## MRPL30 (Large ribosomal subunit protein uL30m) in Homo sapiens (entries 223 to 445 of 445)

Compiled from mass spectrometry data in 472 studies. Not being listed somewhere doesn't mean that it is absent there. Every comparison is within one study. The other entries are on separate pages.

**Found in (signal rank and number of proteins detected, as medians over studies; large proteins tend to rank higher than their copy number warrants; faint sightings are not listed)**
  brain endothelial cells | no. 4200 of 8500 (1 study)
  bronchial epithelial cells (Homo sapiens with Severe acute respiratory syndrome-related coronavirus) | no. 3400 of 5400 (1 study)
  A549 cells (Homo sapiens with Influenza B virus) | no. 3300 of 5300 (1 study)
  iPSC-derived midbrain dopaminergic neurons | no. 3800 of 6800 (2 studies, 3100 to 4400)
  A549-hACE2 cells | no. 3700 of 6700 (1 study)
  SUM159PT cells | no. 3400 of 5600 (3 studies, 2800 to 3600)
  TEX cells | no. 3800 of 6800 (1 study)
  HAP1 cells | no. 3800 of 6800 (6 studies, 2500 to 4800)
  OCI-AML2 cells | no. 3600 of 6100 (1 study)
  HaCaT cells (Homo sapiens with Human alphaherpesvirus 1) | no. 3500 of 5800 (1 study)
  UT-7 cells | no. 3500 of 5900 (1 study)
  neural progenitor cells | no. 3900 of 7300 (3 studies, 1300 to 4400)
  SaOS-2 cells | no. 3800 of 7000 (1 study)
  Mono-Mac-6 cells | no. 3600 of 6000 (1 study)
  induced pluripotent stem cells | no. 4100 of 7900 (10 studies, middle half 2800 to 4800)
  SW480 cells | no. 4100 of 7900 (5 studies, 2500 to 4600)
  ovarian clear cell carcinoma cells | no. 3600 of 6100 (1 study)
  myotubes | no. 3200 of 4800 (1 study)
  Hs 578T cells | no. 3500 of 5800 (1 study)
  PL-21 cells | no. 3500 of 5700 (1 study)
  SU.86.86 cells | no. 4200 of 7900 (1 study)
  liver endothelial cells | no. 4300 of 8400 (1 study)
  intestinal organoid monolayers (Homo sapiens with microbial community) | no. 3700 of 6300 (1 study)
  Huh7 cells (Homo sapiens with SARS coronavirus) | no. 3800 of 6500 (1 study)
  SK-MEL-239 cells | no. 3200 of 4700 (1 study)
  SKOV3-IP1 cells | no. 3700 of 6300 (1 study)
  SK-N-BE(2) cells (Homo sapiens with Human alphaherpesvirus 3) | no. 3500 of 5600 (1 study)
  T cells | no. 3400 of 5300 (2 studies)
  coronary artery endothelial cells | no. 3300 of 4800 (1 study)
  osteoblasts | no. 4000 of 7100 (1 study)
  SW1990 cells | no. 4000 of 7000 (1 study)
  VL-17A cells | no. 3700 of 6100 (1 study)
  choroid plexus organoids | no. 3800 of 6300 (1 study)
  cerebral cortex | no. 3600 of 5600 (1 study)
  A2780 cells | no. 4100 of 7600 (2 studies, 3800 to 4400)
  TT cells | no. 4300 of 8100 (1 study)
  endothelial colony forming cells | no. 4400 of 8300 (1 study)
  HPAF-II cells | no. 3400 of 4900 (1 study)
  HFFF-TERT fibroblasts (Homo sapiens with Human betaherpesvirus 5) | no. 4200 of 7800 (1 study)
  PC-3 cells | no. 4200 of 7500 (5 studies, 1900 to 5800)
  A549 cells (Homo sapiens with Human adenovirus C serotype 5) | no. 3600 of 5600 (1 study)
  craniopharyngioma | no. 3500 of 5300 (1 study)
  SNU-423 cells | no. 3900 of 6600 (1 study)
  NCI-H1568 cells | no. 4100 of 7200 (1 study)
  mesenchymal stem cells | no. 4100 of 7200 (2 studies, 3700 to 4500)
  SH-SY5Y cells | no. 4200 of 7500 (11 studies, middle half 2900 to 5100)
  1BR3-hTERT cells | no. 4200 of 7400 (1 study)
  neurons | no. 3700 of 5800 (1 study)
  AC16 cells | no. 3900 of 6500 (2 studies, 3600 to 4300)
  cerebral organoids | no. 3700 of 5800 (2 studies, 3000 to 4400)
  A375R cells | no. 3700 of 5600 (1 study)
  Kasumi-1 cells | no. 3800 of 5900 (1 study)
  cultured cancer cells | no. 4500 of 8300 (1 study)
  U2OS cells | no. 4000 of 6600 (11 studies, middle half 3500 to 4500)
  blood outgrowth endothelial cells | no. 4500 of 8300 (1 study)
  KM12C cells | no. 4100 of 6800 (1 study)
  U251 cells | no. 4000 of 6600 (2 studies, 3200 to 4900)
  hepatic stellate cells | no. 4000 of 6400 (1 study)
  cardiac endothelial cells | no. 4600 of 8400 (1 study)
  ARPE-19 cells | no. 4500 of 8300 (1 study)
  LM3 cells | no. 3600 of 5300 (1 study)
  LGG275 astrocytoma cells | no. 3700 of 5300 (1 study)
  AGS cells | no. 4100 of 6500 (2 studies, 3400 to 4800)
  colon cancer cells | no. 4000 of 6100 (1 study)
  SK-N-BE(2) cells | no. 4100 of 6600 (2 studies, 3200 to 5100)
  breast | no. 3900 of 5900 (1 study)
  double-positive cells | no. 3900 of 5800 (1 study)
  NCI-H929 cells | no. 4800 of 8500 (1 study)
  HUVEC-CS cells | no. 4000 of 5900 (1 study)
  RCC4 cells | no. 4100 of 6300 (1 study)
  OCI-Ly1 cells | no. 4600 of 7900 (1 study)
  cortical organoids | no. 4100 of 6100 (1 study)
  cancer-associated fibroblasts | no. 4200 of 6400 (1 study)
  tumor | no. 4100 of 6200 (1 study)
  lung | no. 4900 of 8800 (1 study)
  HUVEC | no. 4800 of 8500 (3 studies, 4000 to 6000)
  umbilical vein endothelial cells | no. 4100 of 6200 (2 studies, 4100 to 4200)
  cultured adipocytes | no. 4100 of 6000 (1 study)
  hTERT RPE-1 cells | no. 4700 of 7800 (2 studies, 3800 to 5600)
  CD8+ CAR-T cells | no. 4200 of 6400 (1 study)
  K029A cells | no. 4300 of 6600 (1 study)
  melanoma | no. 4600 of 7300 (1 study)
  Flp-In 293 cells | no. 4700 of 7700 (1 study)
  hESC-derived organoids | no. 4500 of 7200 (1 study)
  retinal pigment epithelium | no. 4600 of 7100 (1 study)
  OECM-1 cells | no. 4400 of 6700 (1 study)
  GAMG cells | no. 4700 of 7400 (1 study)
  1321N1 cells | no. 5600 of 11000 (1 study)
  kidney cortex | no. 4300 of 6200 (1 study)
  iPSC-derived endothelial cells | no. 4500 of 6700 (1 study)
  induced neurons | no. 4800 of 7600 (3 studies, 1600 to 5000)
  AsPC-1 cells | no. 4500 of 6700 (1 study)
  OVCAR-8 cells | no. 4500 of 6600 (1 study)
  iPSC-derived neural cells | no. 5100 of 8300 (1 study)
  KCNR cells | no. 5200 of 8700 (1 study)
  liver sinusoidal endothelial cells | no. 4700 of 6800 (1 study)
  synovial membrane | no. 4700 of 7000 (1 study)
  GSC456 glioblastoma stem cells | no. 4800 of 7000 (1 study)
  kidney tubulointerstitium | no. 4700 of 6800 (1 study)
  CD34+ hematopoietic stem/progenitor cells | no. 4800 of 7000 (1 study)
  JJN-3 cells | no. 5300 of 8400 (1 study)
  embryoid bodies | no. 5700 of 9500 (1 study)
  ovarian tumor | no. 5200 of 8100 (2 studies, 4400 to 6100)
  hippocampal graft (Homo sapiens with Mus musculus) | no. 5100 of 7600 (1 study)
  kidney tubular epithelial cells | no. 5700 of 9200 (1 study)
  Ewing sarcoma cells | no. 5100 of 7300 (1 study)
  prefrontal cortex | no. 5500 of 8500 (1 study)
  KBM-7 cells | no. 5200 of 7500 (1 study)
  colorectal tumor | no. 6000 of 10000 (1 study)
  T-ALL cells | no. 5200 of 7500 (1 study)
  cholangiocytes | no. 5200 of 7500 (1 study)
  trophectoderm-like cells | no. 5700 of 8600 (1 study)
  MAST109 cells | no. 5900 of 8700 (1 study)
  COR-L24 cells | no. 5900 of 8500 (1 study)
  Mast97 cells | no. 6100 of 8700 (1 study)

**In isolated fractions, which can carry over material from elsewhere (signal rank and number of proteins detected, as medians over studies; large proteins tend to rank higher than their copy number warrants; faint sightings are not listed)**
  K562 cells, mitochondria | no. 350 of 3100 (1 study)
  K562 cells, mitochondria soluble fraction | no. 310 of 2200 (1 study)
  HEK293T cells, mitochondria | no. 480 of 2800 (1 study)
  HEK293 cells, mitochondria | no. 640 of 3400 (3 studies, 450 to 1200)
  MCF-12F cells, mitochondria | no. 520 of 2100 (1 study)
  induced pluripotent stem cells, mitochondria-enriched membranes | no. 720 of 3300 (1 study)
  U2OS cells, mitochondrial membranes | no. 940 of 3600 (1 study)
  HEK293F cells, microsomes | no. 990 of 3500 (1 study)
  U2OS cells, mitochondria-enriched membranes | no. 1100 of 3900 (1 study)
  SK-N-AS cells, plasma membrane | no. 1300 of 4400 (1 study)

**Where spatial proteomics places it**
  mitochondrion | Flp-In 293 cells, MRC-5 cells, fibroblasts, HFFF2 cells, U2OS cells, liver, HEK293 cells, SGBS adipocytes, iNeurons, A549 cells

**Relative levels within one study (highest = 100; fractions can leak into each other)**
  autonomic ganglia cancer cell lines 100, pleura cancer cell lines 67, lung cancer cell lines 53, prostate cancer cell lines 53, down to central nervous system cancer cell lines 32
  HL-60 cells 100, PLB-985 cells 59, SD-1 cells 54, SIG-M5 cells 53, down to Kasumi-1 cells 22
  KYSE-270 cells 100, TT cells 86, SU.86.86 cells 85, COR-L24 cells 39
  CAL-33 cells 100, HEK293T cells 85, SK-N-AS cells 68, Jurkat cells 38
  HepG2 cells 100, HuH-1 cells 81, PLC/PRF/5 cells 64, Hep3B cells 60, down to Huh7 cells 38
  fractions of neural stem cells: cytosol 100, whole 90, nucleus 43
  MCF10A cells 100, MDA-MB-231 cells 29, BT-549 cells 24

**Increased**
  22Rv1 prostate cancer cells vs benign RWPE-1 cells, both in MEM — human 22Rv1 prostate cancer cells vs human RWPE-1 benign prostate epithelial cells — 1.6-fold (n=3)
  vemurafenib (24 h) vs untreated — human A375 melanoma cells — 1.6-fold (n=3)
  NS1 G184R vs NS1 G184 virus (dsRNA-binding mutant, F103/M106 background) — human A549 cells — 1.7-fold (n=6)
  EBV infection (4 days) vs uninfected — primary B cells isolated from human peripheral blood and cultured — 1.3-fold (n=3)
  doxycycline-induced EWSR1-ERG knockdown vs untreated — human CHLA-25 Ewing sarcoma cells with doxycycline-inducible EWSR1-ERG shRNA — 1.5-fold (n=3)
  rosiglitazone vs solvent control — adipocytes differentiated in culture from stromal vascular fraction cells of human subcutaneous adipose tissue — 2.8-fold (n=7)
  BRG1 knockout after 8 months vs early time point — human HCT116 colorectal cancer cells — 1.6-fold (n=2)
  MFN2-FLAG re-expression vs MFN2 knockout — human HEK293 cells — 1.9-fold (n=5)
  narciclasine (24 h) vs DMSO — human HMC3 microglial cells — 1.7-fold (n=3)
  Torin2 (24 h) vs DMSO — human HMC3 microglial cells — 1.7-fold (n=3)
  MERS-CoV infection (24 h) vs mock — human Huh7 hepatoma cells — 1.3-fold (n=3)
  replicative senescent vs proliferative — NP-40-insoluble fraction of human IMR90 lung fibroblasts — 1.5-fold (n=4)
  Inflachromene (5 days) vs untreated — proliferative early-passage human IMR90 lung fibroblasts — 1.6-fold (n=3)
  day 1 vs day 0 of neuronal differentiation — H9 human embryonic stem cells differentiating into induced neurons by NGN2 induction — 1.9-fold (n=2)
  day 2 vs day 0 of neuronal differentiation — H9 human embryonic stem cells differentiating into induced neurons by NGN2 induction — 1.7-fold (n=2)
  day 4 vs day 0 of neuronal differentiation — H9 human embryonic stem cells differentiating into induced neurons by NGN2 induction — 2-fold (n=2)
  day 6 vs day 0 of neuronal differentiation — H9 human embryonic stem cells differentiating into induced neurons by NGN2 induction — 2.1-fold (n=2)
  day 12 vs day 0 of neuronal differentiation — H9 human embryonic stem cells differentiating into induced neurons by NGN2 induction — 1.5-fold (n=2)
  iPSC 201B7 vs parental dermal fibroblasts — human induced pluripotent stem cells 201B7 vs human dermal fibroblasts HDF1388 in culture — 1.6-fold (n=3)
  day 5 vs day 3 of doxycycline-induced NGN3 differentiation — human NGN3-inducible iPSC-derived neurons (NGN3m line) differentiated in culture — quantified only in Day 5 (n=3)
  day 4 of differentiation vs day 0 iPSCs — human Ff-I01 iPSCs differentiated into hepatocyte-like cells in 2D culture — 1.8-fold (n=2)
  day 7 of differentiation vs day 0 iPSCs — human Ff-I01 iPSCs differentiated into hepatocyte-like cells in 2D culture — 2.4-fold (n=3)
  day 9 of differentiation vs day 0 iPSCs — human Ff-I01 iPSCs differentiated into hepatocyte-like cells in 2D culture — 2.3-fold (n=3)
  day 11 of differentiation vs day 0 iPSCs — human Ff-I01 iPSCs differentiated into hepatocyte-like cells in 2D culture — 2.6-fold (n=3); this study has 3 more such comparisons
  chronic BRAF-inhibitor resistant vs parental, both DMSO-treated — human K029A melanoma cells — 1.6-fold (n=3)
  hepatocellular carcinoma tumor vs adjacent non-tumor tissue — liver tissue from patients with hepatocellular carcinoma — 1.9-fold (n=124)
  LNCaP prostate cancer cells vs benign RWPE-1 cells, both in MEM — human LNCaP prostate cancer cells vs human RWPE-1 benign prostate epithelial cells — 1.7-fold (n=3)
  lung tumor vs normal tumor-adjacent tissue — lung tissue of non-small cell lung cancer patients — 1.6-fold (n=25)
  JPH203 vs untreated — human MIA PaCa-2 pancreatic cancer cells — 1.3-fold (n=3)
  E14 (1 µM, 18 h) vs DMSO — human MM.1S multiple myeloma cells — 1.6-fold (n=4)
  day 59 duct-like organoids vs day 13 pancreatic progenitors — pancreatic cells differentiated in vitro from human embryonic stem cell line HUES8 — 1.5-fold (n=3)
  KSFM vs MEM culture medium in RWPE-1 cells — human RWPE-1 benign prostate epithelial cells — 1.7-fold (n=3)
  10 µM TBBPS vs DMSO (4 days) — in vitro differentiated human SGBS adipocytes — 1.5-fold (n=4)
  retinoic acid in 10% FBS for 6 days vs undifferentiated — human SH-SY5Y neuroblastoma cells — 1.6-fold (n=3)
  differentiation for 10 days vs undifferentiated, wild type — human SH-SY5Y neuroblastoma cells — 1.6-fold (n=3)
  2 days after wounding vs 1 day after wounding — full-thickness skin biopsies from leg wounds of healthy older adults — 1.7-fold (n=14)
  Semliki Forest virus infection vs mock — human THP-1 cells — 9.9-fold (n=4)
  ERAP1 inhibitor compound 3 (10 µM, 6 days) vs DMSO control — human THP-1 leukemia cells — 1.9-fold (n=3)
  MVA infection (12 h) vs mock-infected (12 h) — PMA-differentiated human THP-1 macrophages — 1.4-fold (n=2)
  MVA infection with cytosine arabinoside (12 h) vs mock-infected (12 h) — PMA-differentiated human THP-1 macrophages — 1.4-fold (n=2)

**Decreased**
  LPS (24 h) vs untreated — differentiated polarized monolayers of human ARPE-19 cells — 3-fold (n=3)
  osteogenic induction for 14 days vs growth medium (day 0), mock control cells — human ASC/TERT1 adipose-derived mesenchymal stem cells carrying an empty vector — 1.8-fold (n=3)
  BT-549 triple-negative breast cancer cells vs non-tumorigenic MCF-10A cells — human BT-549 breast cancer cells vs human MCF-10A breast epithelial cells — 4.1-fold (n=9)
  IMT1 (24 h) vs untreated — cultured human cancer cells — 3.5-fold (n=5)
  IMT1 (48 h) vs untreated — cultured human cancer cells — 2.9-fold (n=5)
  IMT1 (96 h) vs untreated — cultured human cancer cells — 4.4-fold (n=5)
  day 43 vs day 0 of differentiation — human cerebral organoids derived from stem cells — 1.6-fold (n=4)
  day 70 vs day 0 of differentiation — human cerebral organoids derived from stem cells — 2-fold (n=4)
  day 120 vs day 0 of differentiation — human cerebral organoids derived from stem cells — 2-fold (n=4)
  GC7 vs untreated — human DU145 prostate cancer cells — quantified only in DU145 control (n=3)
  20 µM berberine vs DMSO control — human HCT116 colon cancer cells — 4-fold (n=3, technical repeats)
  40 µM berberine vs DMSO control — human HCT116 colon cancer cells — 2.5-fold (n=3, technical repeats)
  HA-tagged Orf9b expression vs mock, in TOM70 knockdown cells — human HEK293 cells grown on galactose medium — quantified only in KD mock (n=4)
  GTPBP8 knockout vs wild type — mitochondria isolated from human HEK293 cells — 2.3-fold (n=3)
  MFN2 knockout vs wild type — human HEK293 cells — 2.1-fold (n=5)
  COX6B1 knockout vs wild type — human HEK293 cells — 2.6-fold (n=3)
  ATP5F1B knockout vs wild type — human HEK293 cells — 2.6-fold (n=3)
  chronic heat stress 39 °C for 1 day vs 37 °C, wild type — human HEK293T cells — 1.6-fold (n=3)
  chronic heat stress 39 °C for 4 days vs 37 °C, Hsp90α knockout — human HEK293T cells — 1.9-fold (n=3)
  HNF4A DNA-binding domain deletion vs wild type, at day 9 — hepatic progenitor cells (day 9 of differentiation) derived from human embryonic stem cells — 1.7-fold (n=4)
  HNF4A DNA-binding domain deletion vs wild type, at day 16 — immature hepatocytes (day 16 of differentiation) derived from human embryonic stem cells — 1.6-fold (n=4)
  elesclomol with CuCl2 vs vehicle (DMSO) — human HT-1080 fibrosarcoma cells — 1.4-fold (n=3)
  25 µM mitragynine (24 h) vs DMSO vehicle — human HT-29 colorectal adenocarcinoma cells — 1.6-fold (n=5)
  50 µM mitragynine (24 h) vs DMSO vehicle — human HT-29 colorectal adenocarcinoma cells — 1.7-fold (n=5)
  hydrogen peroxide (2 h, lysed 24 h later) vs untreated — proliferative early-passage human IMR90 lung fibroblasts — 1.8-fold (n=3)
  day 10 vs day 0 of neuronal differentiation — H9 human embryonic stem cells differentiating into induced neurons by NGN2 induction — 1.7-fold (n=2)
  GC7 vs untreated — human LNCaP prostate cancer cells — 4.7-fold (n=3)
  day 15 of differentiation vs day 0, wild type — human LUHMES cells differentiated towards neurons in culture — 2-fold (n=3)
  TGF-β1 (10 days) vs untreated — human MCF10A cells — 1.4-fold (n=2)
  TR-57 (150 nM, 48 h) vs DMSO vehicle — human MDA-MB-231 triple-negative breast cancer cells — 3.1-fold (n=11)
  MDA-MB-231 triple-negative breast cancer cells vs non-tumorigenic MCF-10A cells — human MDA-MB-231 breast cancer cells vs human MCF-10A breast epithelial cells — 3.5-fold (n=9)
  JWJ-01-306 (5 days) vs DMSO — human pancreatic ductal adenocarcinoma cells — 1.6-fold (n=3)
  long-term zinc treatment vs untreated — human PC-3 prostate cancer cells — quantified only in PC-3 control (n=3)
  day 8 vs day 0 of neuronal induction, 2D culture — human ReNcell neural stem cells differentiated into neurons — 1.4-fold (n=2)
  day 18 vs day 0 of neuronal induction, 2D culture — human ReNcell neural stem cells differentiated into neurons — 1.4-fold (n=2)
  palbociclib alone (enlarged) vs palbociclib plus Torin1 for 6 days — human RPE1 cells arrested in G1 with palbociclib — 1.4-fold (n=3)
  10 µM TBBPA vs DMSO (8 days) — in vitro differentiated human SGBS adipocytes — 2.5-fold (n=4)
  miR-141 overexpression vs scrambled control — human WPMY-1 prostate stromal cells — quantified only in Scrambled control (n=3)

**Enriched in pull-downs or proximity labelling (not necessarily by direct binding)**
  EZH2 pull-down vs IgG control — anti-EZH2 pull-downs from human DIPG007 diffuse midline glioma cells vs anti-IgG control pull-downs from human DIPG007 diffuse midline glioma cells — quantified only in EZH2 IP (n=3)
  GTPBP8-BirA* vs mitochondrial targeting sequence-BirA* control — streptavidin pull-downs of biotinylated proteins from mitochondria of human HEK293 Flp-In T-REx cells expressing BirA* fusions — 4.1-fold (n=3)
  GTPBP8 S124A-BirA* vs mitochondrial targeting sequence-BirA* control — streptavidin pull-downs of biotinylated proteins from mitochondria of human HEK293 Flp-In T-REx cells expressing BirA* fusions — 3.7-fold (n=3)
  H1.2 pull-down vs empty beads — Strep-Tactin pull-downs from human HEK293T cell lysate — 11-fold (n=3)
  H1.2 pull-down vs beads only — Strep-tag pull-downs from human HEK293T cell lysate with recombinant H1.2 bait vs Strep-tag pull-downs from human HEK293T cell lysate with no bait protein — 39-fold (n=3)
  Af1521 beads vs empty beads, with macrodomain 1 mutant PARP14 expressed — Af1521 macrodomain pull-downs from human HEK293T cells expressing YFP-PARP14 vs empty control-bead pull-downs from human HEK293T cells expressing YFP-PARP14 — 2.3-fold (n=5, technical repeats)
  nuclear HSL immunoprecipitation vs IgG control — nuclear anti-HSL immunoprecipitates from human preadipocytes vs nuclear anti-IgG immunoprecipitates from human preadipocytes — quantified only in HSL IP (n=3)

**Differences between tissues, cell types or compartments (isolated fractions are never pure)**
  foreskin fibroblasts vs HS980 embryonic stem cells — Homo sapiens — 2.3-fold lower (n=3)
  HepG2 cells vs PH5CH hepatocytes — Homo sapiens — 2.1-fold higher (n=3)
  nucleus vs whole cell input — human neural stem cells — 2.1-fold lower (n=4)
  nucleus vs cytosol — human neural stem cells — 2.2-fold lower (n=4)